**Polar metabolites in UTSW63 human glioma stem-like cells grown in human plasma-like medium**

UTSW63 is a patient-derived glioma stem-like cell line grown as free-floating neurospheres. Here it was kept in human plasma-like medium, whose nutrient and salt levels approximate those of human blood, rather than in conventional culture medium. These cells were the tracer-free reference for a 15N2-glutamine labelling study, and polar metabolites were extracted from cell pellets for HILIC LC-MS.

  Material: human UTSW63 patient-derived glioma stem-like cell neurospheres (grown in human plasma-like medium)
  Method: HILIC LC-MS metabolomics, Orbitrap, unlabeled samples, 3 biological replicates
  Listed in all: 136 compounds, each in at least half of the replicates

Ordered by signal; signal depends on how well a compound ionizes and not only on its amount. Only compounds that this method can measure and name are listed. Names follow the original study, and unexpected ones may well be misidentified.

  Creatine
  Phosphorylcholine
  FA 16:0
  Glutamic acid
  FA 18:0
  Glutamine
  Nicotinamide
  Taurine
  N-Acetylaspartic acid
  Proline
  Glutathione
  Carnitine
  CAR 2:0
  Lactic acid
  Uric acid
  Aspartic acid
  Histidine
  UDP-N-acetylglucosamine
  Alanine
  Isoleucine
  Malic acid
  myo-Inositol
  Phosphoethanolamine
  FA 18:1
  FA 8:0
  NAD+
  Citric acid or Isocitric acid
  Glycerophosphoethanolamine
  S-Adenosylmethionine
  Phosphodimethylethanolamine
  FA 14:0
  N-Undecanoylglycine
  N-Acetyl-2-aminoadipic acid
  Citrulline
  FA 12:0
  Threonine
  Glycine
  Lysine
  Pyridoxine
  ATP
  Oxohexanoic acid
  Threonic acid
  Oxalic acid
  Cyclic ADP-ribose
  Trigonelline
  Ornithine
  3-Hydroxy-3-methylglutaric acid
  Pyruvic acid
  FA 16:1
  Valine
  Serine
  Tyrosine
  Citramalic acid or 2-Hydroxyglutaric acid
  Glu-Asp
  Adenosine
  2-Oxoglutaric acid
  Asparagine
  UDP-glucose
  Cytosine
  Ribitol
  Arabitol
  Xylitol
  Succinic acid
  CDP-choline
  Fumaric acid
  Cystathionine
  Hypoxanthine
  trans-4-Hydroxyproline or cis-4-Hydroxyproline
  CDP-ethanolamine
  Decanoic acid
  5'-Methylthioadenosine
  Fructose 6-phosphate
  Mannose 6-phosphate
  Galactose 1-phosphate
  Glucose 6-phosphate
  Glycerophosphoinositol
  Hexitol
  N-Acetylglycine
  UTP
  Cysteic acid
  2-Hydroxybutyric acid
  UMP
  Uridine
  Sulfolactic acid
  Gluconic acid
  Glyceric acid
  Azelaic acid
  Cysteinylglycine
  Itaconic acid
  GTP
  trans-Aconitic acid
  ADP
  N6,N6,N6-Trimethyllysine
  Glycerol cyclic phosphate
  Glycerol 2-phosphate
  Fucose 1-phosphate
  Gamma-linolenic acid
  Orotic acid
  Glycerol 3-phosphate
  AMP
  N-Acetylneuraminic acid
  3-Hydroxybutyric acid
  Glu-Gln
  Guanidoacetic acid
  CMP
  Ophthalmic acid
  Dimethylarginine
  N-Acetylalanine
  NADP+
  CAR 3:0
  Monoethyl malonate
  Aminoadipic acid
  Glu-Glu
  CTP
  Cysteinesulfinic acid
  IMP
  N-Acetylmethionine
  Thioproline
  UDP
  2-Mannosyl-3-phosphoglycerate
  GMP
  Allantoin
  Levodopa
  S-Adenosylhomocysteine
  Guanine
  Aspartylglucosamine
  Glucosamine 6-phosphate
  Biotin
  N,N-Dimethyllysine
  Argininosuccinic acid
  Deoxyinosine
  Guanosine
  Glucose 1-phosphate
  5-Methylcytosine
  Deoxyguanosine
  Hypotaurine

Creatine leads the list, and phosphorylcholine, glutamate, glutamine and N-acetylaspartate, a metabolite best known from neurons, also rank high. Hexose phosphate isomers such as glucose 6-phosphate and fructose 6-phosphate are not separated by this method, so their individual entries should not be read as distinct measurements.